PEX5 (Peroxisome biogenesis protein 5) in Arabidopsis thaliana

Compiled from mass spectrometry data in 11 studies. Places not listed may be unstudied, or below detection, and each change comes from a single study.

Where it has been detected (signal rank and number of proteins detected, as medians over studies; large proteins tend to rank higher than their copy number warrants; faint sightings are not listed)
  cell suspension culture: no. 2100 of 4800 (1 study)
  whole plant: no. 3200 of 8500 (2 studies, 3100 to 3300)
  seed: no. 3100 of 7800 (1 study)
  seedling: no. 3000 of 5800 (5 studies, 1100 to 3200)

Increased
  seeds of Arabidopsis thaliana accession Col-0 | imbibed (48 h) vs after-ripened seeds, monosomal fraction | 2.9× (n=3)
  seeds of Arabidopsis thaliana accession Cvi-0 | imbibed (48 h) vs after-ripened seeds, monosomal fraction | 2.6× (n=3)

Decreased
  seeds of Arabidopsis thaliana accession Cvi-0 vs seeds of Arabidopsis thaliana accession Col-0 | Cvi-0 vs Col-0, imbibed seeds, monosomal fraction | 2.2× (n=3)
  seeds of Arabidopsis thaliana accession Cvi-0 vs seeds of Arabidopsis thaliana accession Col-0 | Cvi-0 vs Col-0, imbibed seeds, polysomal fraction | 2.4× (n=3)
  Arabidopsis thaliana Col-0 plants | carbon starvation vs control with carbon | 2.4× (n=4)

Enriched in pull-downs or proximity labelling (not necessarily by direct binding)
  streptavidin pull-downs of biotinylated proteins from 4-day-old Arabidopsis thaliana seedlings | PNET1-TurboID pull-down vs wild type | quantified only in PNET1-TurboID (n=2)